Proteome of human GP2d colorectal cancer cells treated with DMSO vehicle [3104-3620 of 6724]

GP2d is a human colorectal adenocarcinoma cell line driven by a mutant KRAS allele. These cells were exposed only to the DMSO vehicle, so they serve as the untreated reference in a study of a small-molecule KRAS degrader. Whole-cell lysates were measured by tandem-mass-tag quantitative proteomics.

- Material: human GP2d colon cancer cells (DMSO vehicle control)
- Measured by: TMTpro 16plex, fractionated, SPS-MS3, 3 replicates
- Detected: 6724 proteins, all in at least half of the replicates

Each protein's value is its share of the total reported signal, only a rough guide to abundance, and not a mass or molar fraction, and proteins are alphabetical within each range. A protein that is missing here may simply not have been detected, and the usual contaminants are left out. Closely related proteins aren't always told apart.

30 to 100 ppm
Gene name	Protein
AAK1	AP2-associated protein kinase 1
ACTR10	Actin-related protein 10
ACY1	Aminoacylase-1
AFF4	AF4/FMR2 family member 4
AFG1L	AFG1-like ATPase
AIDA	Axin interactor, dorsalization-associated protein
AIF1L	Allograft inflammatory factor 1-like
AKT1	RAC-alpha serine/threonine-protein kinase
AKT1S1	Proline-rich AKT1 substrate 1
AMACR	Alpha-methylacyl-CoA racemase
AMZ2	Archaemetzincin-2
ANAPC7	Anaphase-promoting complex subunit 7
ANKRD28	Serine/threonine-protein phosphatase 6 regulatory ankyrin repeat subunit A
ANKRD50	Ankyrin repeat domain-containing protein 50
ANKS4B	Ankyrin repeat and SAM domain-containing protein 4B
ANKZF1	tRNA endonuclease ANKZF1
AP1M1	AP-1 complex subunit mu-1
AP1S1	AP-1 complex subunit sigma-1A
AP3D1	AP-3 complex subunit delta-1
ARFIP2	Arfaptin-2
ARGLU1	Arginine and glutamate-rich protein 1
ARHGAP26	Rho GTPase-activating protein 26
ARIH1	E3 ubiquitin-protein ligase ARIH1
ARIH2	E3 ubiquitin-protein ligase ARIH2
ARL2	ADP-ribosylation factor-like protein 2
ARL2BP	ADP-ribosylation factor-like protein 2-binding protein
ARMH3	Armadillo-like helical domain-containing protein 3
ASCC2	Activating signal cointegrator 1 complex subunit 2
ASMTL	Probable bifunctional dTTP/UTP pyrophosphatase/methyltransferase protein
ASPSCR1	Tether containing UBX domain for GLUT4
ATP13A3	Polyamine-transporting ATPase 13A3
ATP5IF1	ATPase inhibitor, mitochondrial
ATP5PF	ATP synthase peripheral stalk subunit F6, mitochondrial
ATP6AP1	V-type proton ATPase subunit S1
ATP6V1G1	V-type proton ATPase subunit G 1
ATP8B1	Phospholipid-transporting ATPase IC
B4GALNT2	Beta-1,4 N-acetylgalactosaminyltransferase 2
BACC1	BPTF-associated chromatin complex component 1
BAZ1A	Bromodomain adjacent to zinc finger domain protein 1A
BAZ2A	Bromodomain adjacent to zinc finger domain protein 2A
BCAP29	B-cell receptor-associated protein 29
BCR	Breakpoint cluster region protein
BECN1	Beclin-1
BOLA2	BolA-like protein 2
BRAT1	Integrator complex assembly factor BRAT1
BSDC1	BSD domain-containing protein 1
C17orf75	Protein Njmu-R1
C2CD5	C2 domain-containing protein 5
CAPNS1	Calpain small subunit 1
CASP2	Caspase-2
CBR3	Carbonyl reductase [NADPH] 3
CC2D1B	Coiled-coil and C2 domain-containing protein 1B
CCDC137	Coiled-coil domain-containing protein 137
CCDC22	Coiled-coil domain-containing protein 22
CCDC25	Coiled-coil domain-containing protein 25
CCDC88C	Protein Daple
CCNK	Cyclin-K
CCNL2	Cyclin-L2
CCS	Copper chaperone for superoxide dismutase
CD2BP2	CD2 antigen cytoplasmic tail-binding protein 2
CD59	CD59 glycoprotein
CDC16	Cell division cycle protein 16 homolog
CDC42BPA	Serine/threonine-protein kinase MRCK alpha
CDK5	Cyclin-dependent kinase 5
CDK6	Cyclin-dependent kinase 6
CEP250	Centrosome-associated protein CEP250
CERT1	Ceramide transfer protein
CHAC2	Glutathione-specific gamma-glutamylcyclotransferase 2
CHAF1A	Chromatin assembly factor 1 subunit A
CHCHD2/CHCHD2P9	Coiled-coil-helix-coiled-coil-helix domain-containing protein 2
CHD7	Chromodomain-helicase-DNA-binding protein 7
CHKB	Choline/ethanolamine kinase
CHMP1A	Charged multivesicular body protein 1a
CLNS1A	Methylosome subunit pICln
CNN3	Calponin-3
CNOT11	CCR4-NOT transcription complex subunit 11
CNOT2	CCR4-NOT transcription complex subunit 2
COA7	Cytochrome c oxidase assembly factor 7
COX7C	Cytochrome c oxidase subunit 7C, mitochondrial
CPNE2	Copine-2
CYB561	Transmembrane ascorbate-dependent reductase CYB561
CYB5R2	NADH-cytochrome b5 reductase 2
DCAKD	Dephospho-CoA kinase domain-containing protein
DDRGK1	DDRGK domain-containing protein 1
DDX49	Probable ATP-dependent RNA helicase DDX49
DDX51	ATP-dependent RNA helicase DDX51
DGAT1	Diacylglycerol O-acyltransferase 1
DGKA	Diacylglycerol kinase alpha
DGKE	Diacylglycerol kinase epsilon
DHRS7	Dehydrogenase/reductase SDR family member 7
DHX16	Pre-mRNA-splicing factor ATP-dependent RNA helicase DHX16
DHX32	Putative pre-mRNA-splicing factor ATP-dependent RNA helicase DHX32
DHX34	Probable ATP-dependent RNA helicase DHX34
DHX35	Probable ATP-dependent RNA helicase DHX35
DHX8	ATP-dependent RNA helicase DHX8
DIP2A	Disco-interacting protein 2 homolog A
DIPK2A	Divergent protein kinase domain 2A
DNAJC15	DnaJ homolog subfamily C member 15
DNAJC21	DnaJ homolog subfamily C member 21
DNPEP	Aspartyl aminopeptidase
DPYSL2	Dihydropyrimidinase-related protein 2
DR1	Protein Dr1
DTNBP1	Dysbindin
DUS1L	tRNA-dihydrouridine(16/17) synthase [NAD(P)(+)]-like
EBP	3-beta-hydroxysteroid-Delta(8),Delta(7)-isomerase
ECD	Protein ecdysoneless homolog
EEF1E1	Eukaryotic translation elongation factor 1 epsilon-1
EHMT2	Histone-lysine N-methyltransferase EHMT2
EIF3G	Eukaryotic translation initiation factor 3 subunit G
EIF4ENIF1	Eukaryotic translation initiation factor 4E transporter
ELMOD2	ELMO domain-containing protein 2
ELP3	Elongator complex protein 3
EMC8	ER membrane protein complex subunit 8
EPG5	Ectopic P granules protein 5 homolog
EPHA1	Ephrin type-A receptor 1
EPN2	Epsin-2
ERN2	Serine/threonine-protein kinase/endoribonuclease IRE2
EWSR1	RNA-binding protein EWS
EXOC8	Exocyst complex component 8
EXOSC4	Exosome complex component RRP41
FABP6	Gastrotropin
FADS2	Acyl-CoA 6-desaturase
FAM234A	Protein FAM234A
FAM83F	Protein FAM83F
FAM98C	Protein FAM98C
FAR1	Fatty acyl-CoA reductase 1
FBXO6	F-box only protein 6
FHOD1	FH1/FH2 domain-containing protein 1
FKBP11	Peptidyl-prolyl cis-trans isomerase FKBP11
FSAF1	40S small subunit processome assembly factor 1
FUCA1	Tissue alpha-L-fucosidase
FUNDC2	FUN14 domain-containing protein 2
FXR2	RNA-binding protein FXR2
GABPA	GA-binding protein alpha chain
GALNT11	Polypeptide N-acetylgalactosaminyltransferase 11
GATAD2B	Transcriptional repressor p66-beta
GCC1	GRIP and coiled-coil domain-containing protein 1
GDPD1	Lysophospholipase D GDPD1
GET4	Golgi to ER traffic protein 4 homolog
GFM2	Ribosome-releasing factor 2, mitochondrial
GINS3	DNA replication complex GINS protein PSF3
GIPC2	PDZ domain-containing protein GIPC2
GLE1	mRNA export factor GLE1
GLMN	Glomulin
GLTP	Glycolipid transfer protein
GNB1	Guanine nucleotide-binding protein G(I)/G(S)/G(T) subunit beta-1
GOLGA7	Golgin subfamily A member 7
GOLM1	Golgi membrane protein 1
GPATCH4	G patch domain-containing protein 4
GPC4	Glypican-4
GPN1	GPN-loop GTPase 1
GRN	Progranulin
GSK3B	Glycogen synthase kinase-3 beta
GTF2H1	General transcription factor IIH subunit 1
GTF2H4	General transcription factor IIH subunit 4
GTF3C4	General transcription factor 3C polypeptide 4
GTF3C5	General transcription factor 3C polypeptide 5
GTPBP6	Putative GTP-binding protein 6
GXYLT1	Glucoside xylosyltransferase 1
H6PD	GDH/6PGL endoplasmic bifunctional protein
HACL1	2-hydroxyacyl-CoA lyase 1
HAUS5	HAUS augmin-like complex subunit 5
HEMK2	Methyltransferase HEMK2
HLA-C	HLA class I histocompatibility antigen, C alpha chain
HMCES	Abasic site processing protein HMCES
HMGN2	Non-histone chromosomal protein HMG-17
HMGN5	High mobility group nucleosome-binding domain-containing protein 5
HNMT	Histamine N-methyltransferase
HS2ST1	Heparan sulfate 2-O-sulfotransferase 1
HSD17B7	3-keto-steroid reductase/17-beta-hydroxysteroid dehydrogenase 7
HSPBP1	Hsp70-binding protein 1
IFI35	Interferon-induced 35 kDa protein
IMPA1	Inositol monophosphatase 1
IMPACT	Protein IMPACT
INPP1	Inositol polyphosphate 1-phosphatase
INPP4B	Inositol polyphosphate 4-phosphatase type II
INTS14	Integrator complex subunit 14
INTS4	Integrator complex subunit 4
INTS6	Integrator complex subunit 6
INTS7	Integrator complex subunit 7
INTS8	Integrator complex subunit 8
IRF6	Interferon regulatory factor 6
ISCA1	Iron-sulfur cluster assembly 1 homolog, mitochondrial
ITSN2	Intersectin-2
JPT1	Jupiter microtubule associated homolog 1
KDSR	3-ketodihydrosphingosine reductase
KIF20B	Kinesin-like protein KIF20B
KIF21A	Kinesin-like protein KIF21A
KIN	DNA/RNA-binding protein KIN17
KLK6	Kallikrein-6
KPNA1	Importin subunit alpha-5
KPNA4	Importin subunit alpha-3
KYAT1	Kynurenine--oxoglutarate transaminase 1
LAMA3	Laminin subunit alpha-3
LAMB3	Laminin subunit beta-3
LAMTOR1	Ragulator complex protein LAMTOR1
LAMTOR2	Ragulator complex protein LAMTOR2
LGALS1	Galectin-1
LGALS8	Galectin-8
LGALSL	Galectin-related protein
LLGL1	Lethal(2) giant larvae protein homolog 1
LONP2	Lon protease homolog 2, peroxisomal
LRRC20	Leucine-rich repeat-containing protein 20
LRRC8E	Volume-regulated anion channel subunit LRRC8E
LSM2	U6 snRNA-associated Sm-like protein LSm2
LSR	Lipolysis-stimulated lipoprotein receptor
LTN1	E3 ubiquitin-protein ligase listerin
LYPLAL1	Lysophospholipase-like protein 1
LYRM1	LYR motif-containing protein 1
MACROD1	ADP-ribose glycohydrolase MACROD1
MAN1A2	Mannosyl-oligosaccharide 1,2-alpha-mannosidase IB
MAP3K20	Mitogen-activated protein kinase kinase kinase 20
MBOAT7	Membrane-bound acylglycerophosphatidylinositol O-acyltransferase MBOAT7
MED17	Mediator of RNA polymerase II transcription subunit 17
METTL8	tRNA N(3)-cytidine methyltransferase METTL8, mitochondrial
MGA	MAX gene-associated protein
MGAT1	Alpha-1,3-mannosyl-glycoprotein 2-beta-N-acetylglucosaminyltransferase
MGME1	Mitochondrial genome maintenance exonuclease 1
MICAL2	[F-actin]-monooxygenase MICAL2
MIER3	Mesoderm induction early response protein 3
MPC2	Mitochondrial pyruvate carrier 2
MPG	DNA-3-methyladenine glycosylase
MPP7	MAGUK p55 subfamily member 7
MRM3	rRNA methyltransferase 3, mitochondrial
MRPL24	Large ribosomal subunit protein uL24m
MRPL30	Large ribosomal subunit protein uL30m
MRPL42	Large ribosomal subunit protein mL42
MRPS16	Small ribosomal subunit protein bS16m
MRPS33	Small ribosomal subunit protein mS33
MTERF3	Transcription termination factor 3, mitochondrial
MTG1	Mitochondrial ribosome-associated GTPase 1
MTIF2	Translation initiation factor IF-2, mitochondrial
MTR	Methionine synthase
MTX2	Metaxin-2
MTX3	Metaxin-3
MUL1	Mitochondrial ubiquitin ligase activator of NFKB 1
MYCBP	c-Myc-binding protein
MYEF2	Myelin expression factor 2
MYO5A	Unconventional myosin-Va
NAA20	N-alpha-acetyltransferase 20
NACC1	Nucleus accumbens-associated protein 1
NADSYN1	Glutamine-dependent NAD(+) synthetase
NAP1L1	Nucleosome assembly protein 1-like 1
NBAS	NBAS subunit of NRZ tethering complex
NBEAL2	Neurobeachin-like protein 2
NCAPD3	Condensin-2 complex subunit D3
NCSTN	Nicastrin
NDC1	Nucleoporin NDC1
NDUFA11	NADH dehydrogenase [ubiquinone] 1 alpha subcomplex subunit 11
NDUFA8	NADH dehydrogenase [ubiquinone] 1 alpha subcomplex subunit 8
NDUFAF1	Complex I intermediate-associated protein 30, mitochondrial
NDUFAF4	NADH dehydrogenase [ubiquinone] 1 alpha subcomplex assembly factor 4
NDUFAF5	Arginine-hydroxylase NDUFAF5, mitochondrial
NDUFB4	NADH dehydrogenase [ubiquinone] 1 beta subcomplex subunit 4
NDUFB7	NADH dehydrogenase [ubiquinone] 1 beta subcomplex subunit 7
NDUFC2	NADH dehydrogenase [ubiquinone] 1 subunit C2
NECAP2	Adaptin ear-binding coat-associated protein 2
NEK7	Serine/threonine-protein kinase Nek7
NEPRO	Nucleolus and neural progenitor protein
NFKB2	Nuclear factor NF-kappa-B p100 subunit
NFX1	Transcriptional repressor NF-X1
NHP2	H/ACA ribonucleoprotein complex subunit 2
NHSL3	NHS-like protein 3
NIF3L1	NIF3-like protein 1
NIPBL	Nipped-B-like protein
NOL9	Polynucleotide 5'-hydroxyl-kinase NOL9
NOP10	H/ACA ribonucleoprotein complex subunit 3
NOPCHAP1	NOP protein chaperone 1
NRBF2	Nuclear receptor-binding factor 2
NRBP1	Nuclear receptor-binding protein
NSA2	Ribosome biogenesis protein NSA2 homolog
NSD2	Histone-lysine N-methyltransferase NSD2
NSUN4	5-cytosine rRNA methyltransferase NSUN4
NT5C	5'(3')-deoxyribonucleotidase, cytosolic type
NT5C2	Cytosolic purine 5'-nucleotidase
NUBP1	Cytosolic Fe-S cluster assembly factor NUBP1
NUBP2	Cytosolic Fe-S cluster assembly factor NUBP2
NUDCD2	NudC domain-containing protein 2
NUDT19	Acyl-coenzyme A diphosphatase NUDT19
NUSAP1	Nucleolar and spindle-associated protein 1
ODR4	Protein odr-4 homolog
ORC4	Origin recognition complex subunit 4
ORC5	Origin recognition complex subunit 5
OSBPL3	Oxysterol-binding protein-related protein 3
OSBPL9	Oxysterol-binding protein-related protein 9
OSGEP	tRNA N6-adenosine threonylcarbamoyltransferase
OTULIN	Ubiquitin thioesterase otulin
OXR1	Oxidation resistance protein 1
PAFAH1B2	Platelet-activating factor acetylhydrolase IB subunit alpha2
PALLD	Palladin
PARD3	Partitioning defective 3 homolog
PARP14	Protein mono-ADP-ribosyltransferase PARP14
PARVB	Beta-parvin
PCBD2	Pterin-4-alpha-carbinolamine dehydratase 2
PCSK9	Proprotein convertase subtilisin/kexin type 9
PDE4DIP	Myomegalin
PDK3	[Pyruvate dehydrogenase (acetyl-transferring)] kinase isozyme 3, mitochondrial
PDRG1	p53 and DNA damage-regulated protein 1
PDSS2	All trans-polyprenyl-diphosphate synthase PDSS2
PEX1	Peroxisomal ATPase PEX1
PHF10	PHD finger protein 10
PHF5A	PHD finger-like domain-containing protein 5A
PHKG2	Phosphorylase b kinase gamma catalytic chain, liver/testis isoform
PHLDB1	Pleckstrin homology-like domain family B member 1
PI4K2A	Phosphatidylinositol 4-kinase type 2-alpha
PIGG	GPI ethanolamine phosphate transferase 2, catalytic subunit
PIK3C2A	Phosphatidylinositol 4-phosphate 3-kinase C2 domain-containing subunit alpha
PISD	Phosphatidylserine decarboxylase proenzyme, mitochondrial
PLEKHA1	Pleckstrin homology domain-containing family A member 1
PLXNB1	Plexin-B1
PMVK	Phosphomevalonate kinase
POGLUT1	Protein O-glucosyltransferase 1
POLD2	DNA polymerase delta subunit 2
POLR2C	DNA-directed RNA polymerase II subunit RPB3
POLR2G	DNA-directed RNA polymerase II subunit RPB7
PPIL2	RING-type E3 ubiquitin-protein ligase PPIL2
PPIP5K2	Inositol hexakisphosphate and diphosphoinositol-pentakisphosphate kinase 2
PPOX	Protoporphyrinogen oxidase
PPP1CB	Serine/threonine-protein phosphatase PP1-beta catalytic subunit
PPP2R5C	Serine/threonine-protein phosphatase 2A 56 kDa regulatory subunit gamma isoform
PQBP1	Polyglutamine-binding protein 1
PRC1	Protein regulator of cytokinesis 1
PRIM1	DNA primase small subunit
PRKAB1	5'-AMP-activated protein kinase subunit beta-1
PRKACB	cAMP-dependent protein kinase catalytic subunit beta
PRKCI	Protein kinase C iota type
PRMT9	Protein arginine N-methyltransferase 9
PROM1	Prominin-1
PROM2	Prominin-2
PRORP	Mitochondrial ribonuclease P catalytic subunit
PROS1	Vitamin K-dependent protein S
PRPF18	Pre-mRNA-splicing factor 18
PRPF38B	Pre-mRNA-splicing factor 38B
PRPF39	Pre-mRNA-processing factor 39
PRPS1	Ribose-phosphate pyrophosphokinase 1
PRUNE1	Exopolyphosphatase PRUNE1
PRXL2B	Prostamide/prostaglandin F synthase
PTPN2	Tyrosine-protein phosphatase non-receptor type 2
PTPN9	Tyrosine-protein phosphatase non-receptor type 9
PURA	Transcriptional activator protein Pur-alpha
PURB	Transcriptional regulator protein Pur-beta
PUS1	Pseudouridylate synthase 1 homolog
RAB6A	Ras-related protein Rab-6A
RABEP2	Rab GTPase-binding effector protein 2
RABGEF1	Rab5 GDP/GTP exchange factor
RABL3	Rab-like protein 3
RALGAPA1	Ral GTPase-activating protein subunit alpha-1
RBBP5	Retinoblastoma-binding protein 5
RBM4	RNA-binding protein 4
RBPJ	Recombining binding protein suppressor of hairless
RCC1L	RCC1-like G exchanging factor-like protein
RDH14	Retinol dehydrogenase 14
REXO4	RNA exonuclease 4
RHOF	Rho-related GTP-binding protein RhoF
RIOK1	Serine/threonine-protein kinase RIO1
RNF113A	E3 ubiquitin-protein ligase RNF113A
RPAP2	Putative RNA polymerase II subunit B1 CTD phosphatase RPAP2
RPL29	Large ribosomal subunit protein eL29
RPLP1	Large ribosomal subunit protein P1
RSRC1	Serine/Arginine-related protein 53
RTN4IP1	NAD(P)H oxidoreductase RTN4IP1, mitochondrial
RUFY1	RUN and FYVE domain-containing protein 1
S100A11	Protein S100-A11
S100P	Protein S100-P
SAMHD1	Deoxynucleoside triphosphate triphosphohydrolase SAMHD1
SATB2	DNA-binding protein SATB2
SCAF11	Protein SCAF11
SCAF8	SR-related and CTD-associated factor 8
SCFD2	Sec1 family domain-containing protein 2
SDC4	Syndecan-4
SDHB	Succinate dehydrogenase [ubiquinone] iron-sulfur subunit, mitochondrial
SERINC1	Serine incorporator 1
SF3B5	Splicing factor 3B subunit 5
SFXN2	Sideroflexin-2
SHC1	SHC-transforming protein 1
SHOC2	Leucine-rich repeat protein SHOC-2
SIRPA/SIRPB1	Tyrosine-protein phosphatase non-receptor type substrate 1
SIRT5	NAD-dependent protein deacylase sirtuin-5, mitochondrial
SIRT6	NAD-dependent protein deacylase sirtuin-6
SKP2	S-phase kinase-associated protein 2
SLBP	Histone RNA hairpin-binding protein
SLC16A3	Monocarboxylate transporter 4
SLC25A15	Mitochondrial ornithine transporter 1
SLC25A17	Peroxisomal membrane protein PMP34
SLC25A19	Mitochondrial thiamine pyrophosphate carrier
SLC35A2	UDP-galactose translocator
SLC38A2	Sodium-coupled neutral amino acid symporter 2
SLC44A1	Choline transporter-like protein 1
SMG9	Nonsense-mediated mRNA decay factor SMG9
SMYD3	Histone-lysine N-methyltransferase SMYD3
SNRPD1	Small nuclear ribonucleoprotein Sm D1
SNU13	NHP2-like protein 1
SNX30	Sorting nexin-30
SNX7	Sorting nexin-7
SNX8	Sorting nexin-8
SORL1	Sortilin-related receptor
SPAST	Spastin
SPECC1L	Cytospin-A
SPG11	Spatacsin
SPG21	Maspardin
SPRY4	Protein sprouty homolog 4
SPTY2D1	Protein SPT2 homolog
SRC	Proto-oncogene tyrosine-protein kinase Src
SRCAP	Helicase SRCAP
SRP19	Signal recognition particle 19 kDa protein
SRSF3	Serine/arginine-rich splicing factor 3
SRSF4	Serine/arginine-rich splicing factor 4
SRXN1	Sulfiredoxin-1
STAG2	Cohesin subunit SA-2
STK10	Serine/threonine-protein kinase 10
STK24	Serine/threonine-protein kinase 24
STOML2	Stomatin-like protein 2, mitochondrial
STRN4	Striatin-4
STX12	Syntaxin-12
SULT2B1	Sulfotransferase 2B1
SURF6	Surfeit locus protein 6
SUZ12	Polycomb protein SUZ12
SVIL	Supervillin
SWAP70	Switch-associated protein 70
SYNGR2	Synaptogyrin-2
SYNJ2	Synaptojanin-2
SYNRG	Synergin gamma
TAF4	Transcription initiation factor TFIID subunit 4
TAF7	Transcription initiation factor TFIID subunit 7
TAPBP	Tapasin
TASOR	Protein TASOR
TBC1D10B	TBC1 domain family member 10B
TBC1D5	TBC1 domain family member 5
TBCA	Tubulin-specific chaperone A
TBL1XR1	F-box-like/WD repeat-containing protein TBL1XR1
TBP/TBPL2	TATA-box-binding protein
TEFM	Transcription elongation factor, mitochondrial
TEX264	Testis-expressed protein 264
TFAP2A	Transcription factor AP-2-alpha
TFCP2	Alpha-globin transcription factor CP2
THEM6	Protein THEM6
THG1L	Probable tRNA(His) guanylyltransferase
THOC5	THO complex subunit 5
THOC6	THO complex subunit 6
TIAL1	Nucleolysin TIAR
TIMELESS	Protein timeless homolog
TIMM10	Mitochondrial import inner membrane translocase subunit Tim10
TIMM21	Mitochondrial import inner membrane translocase subunit Tim21
TK1	Thymidine kinase, cytosolic
TMA16	Translation machinery-associated protein 16
TMED3	Transmembrane emp24 domain-containing protein 3
TMEM165	Putative divalent cation/proton antiporter TMEM165
TMEM192	Transmembrane protein 192
TMEM30A	Cell cycle control protein 50A
TMEM63A	Mechanosensitive cation channel TMEM63A
TMEM65	Transmembrane protein 65
TMEM9	Proton-transporting V-type ATPase complex assembly regulator TMEM9
TMX3	Protein disulfide-isomerase TMX3
TNFRSF10B	Tumor necrosis factor receptor superfamily member 10B
TOM1	Target of Myb1 membrane trafficking protein
TOMM22	Mitochondrial import receptor subunit TOM22 homolog
TOR1B	Torsin-1B
TPP1	Tripeptidyl-peptidase 1
TPRKB	EKC/KEOPS complex subunit TPRKB
TPRN	Taperin
TRAPPC11	Trafficking protein particle complex subunit 11
TRAPPC12	Trafficking protein particle complex subunit 12
TRAPPC3	Trafficking protein particle complex subunit 3
TRIM16	Tripartite motif-containing protein 16
TRIM47	E3 ubiquitin-protein ligase TRIM47
TRMT11	tRNA (guanine(10)-N(2))-methyltransferase TRMT11
TRMT2A	tRNA (uracil-5-)-methyltransferase homolog A
TRPM4	Transient receptor potential cation channel subfamily M member 4
TTC39A	Tetratricopeptide repeat protein 39A
TTC39B	Tetratricopeptide repeat protein 39B
TTC39C	Tetratricopeptide repeat protein 39C
TTC9C	Tetratricopeptide repeat protein 9C
TTI1	TELO2-interacting protein 1 homolog
TTK	Dual specificity protein kinase TTK
TUBB8	Tubulin beta-8 chain
TUT4	Terminal uridylyltransferase 4
TXNL4A	Thioredoxin-like protein 4A
TYW5	tRNA wybutosine-synthesizing protein 5
UBE2Z	Ubiquitin-conjugating enzyme E2 Z
UBR2	E3 ubiquitin-protein ligase UBR2
UCHL3	Ubiquitin carboxyl-terminal hydrolase isozyme L3
UCK2	Uridine-cytidine kinase 2
UGT1A6	UDP-glucuronosyltransferase 1A6
UGT8	2-hydroxyacylsphingosine 1-beta-galactosyltransferase
UPF3B	Regulator of nonsense transcripts 3B
UROD	Uroporphyrinogen decarboxylase
USP3	Ubiquitin carboxyl-terminal hydrolase 3
USP36	Ubiquitin carboxyl-terminal hydrolase 36
USP54	Ubiquitin carboxyl-terminal hydrolase 54
VANGL1	Vang-like protein 1
VARS2	Valine--tRNA ligase, mitochondrial
VPS16	Vacuolar protein sorting-associated protein 16 homolog
VPS18	Vacuolar protein sorting-associated protein 18 homolog
VPS28	Vacuolar protein sorting-associated protein 28 homolog
VPS51	Vacuolar protein sorting-associated protein 51 homolog
VPS52	Vacuolar protein sorting-associated protein 52 homolog
VPS53	Vacuolar protein sorting-associated protein 53 homolog
VRK2	Serine/threonine-protein kinase VRK2
WAC	WW domain-containing adapter protein with coiled-coil
WASF2	Actin-binding protein WASF2
WDR18	WD repeat-containing protein 18
WDR6	tRNA (34-2'-O)-methyltransferase regulator WDR6
WDR77	Methylosome protein WDR77
WDR82	WD repeat-containing protein 82
WRNIP1	ATPase WRNIP1
XPO6	Exportin-6
YAP1	Transcriptional coactivator YAP1
YBEY	Endoribonuclease YbeY
YRDC	Threonylcarbamoyl-AMP synthase
ZFAND1	AN1-type zinc finger protein 1
ZFP91	E3 ubiquitin-protein ligase ZFP91
ZFYVE16	Zinc finger FYVE domain-containing protein 16
ZMYM3	Zinc finger MYM-type protein 3
ZNF148	Zinc finger protein 148
ZNF830	Zinc finger protein 830
ZNFX1	NFX1-type zinc finger-containing protein 1
ZNRD2	Protein ZNRD2